Vaccinia virus OPG104, Protein OPG104

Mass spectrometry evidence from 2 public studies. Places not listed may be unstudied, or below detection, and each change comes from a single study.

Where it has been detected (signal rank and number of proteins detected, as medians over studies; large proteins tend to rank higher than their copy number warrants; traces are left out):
- HFFF-TERT fibroblasts (Homo sapiens with Vaccinia virus) | no. 3900 of 7200 (1 study)

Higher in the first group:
- vaccinia virus 12 h vs 18 h mock [human HFFF-TERT fibroblasts]: 9.2x (n=3)
- vaccinia virus 18 h vs 18 h mock [human HFFF-TERT fibroblasts]: 12x (n=3)
- vvDD-IL15 vaccinia virus infection vs mock [human PANC-1 pancreatic carcinoma cells]: 3.2x (n=4)
- vvDD-IL2 vaccinia virus infection vs mock [human PANC-1 pancreatic carcinoma cells]: 3.4x (n=4)

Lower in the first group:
- MG132 (from 2 h after infection) vs no MG132, in vaccinia virus infection at 12 h [human HFFF-TERT fibroblasts]: 5.7x (n=3)

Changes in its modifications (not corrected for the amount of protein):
- S56 phosphorylation (P07618): vvDD-IL2 vaccinia virus infection vs mock [human PANC-1 pancreatic carcinoma cells]: 11x higher (n=4)